Histone H2B.2 (At1g08170), Arabidopsis thaliana

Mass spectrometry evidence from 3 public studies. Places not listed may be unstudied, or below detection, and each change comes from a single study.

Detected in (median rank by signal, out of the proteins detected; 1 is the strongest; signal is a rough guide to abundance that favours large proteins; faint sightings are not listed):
* seed  rank 780 of 7800 (1 study)
* dry seed  rank 720 of 2800 (1 study)

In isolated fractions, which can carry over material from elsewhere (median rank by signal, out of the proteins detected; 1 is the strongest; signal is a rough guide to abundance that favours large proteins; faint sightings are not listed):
* seed, polysomes  rank 270 of 5300 (1 study)
* seed, monosomes  rank 510 of 6300 (1 study)

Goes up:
* seeds of Arabidopsis thaliana accession Cvi-0 vs seeds of Arabidopsis thaliana accession Col-0 | Cvi-0 vs Col-0, imbibed seeds, polysomal fraction | 6.7x (n=3)

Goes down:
* seeds of Arabidopsis thaliana accession Col-0 | imbibed (48 h) vs freshly harvested seeds, polysomal fraction | 16x (n=3)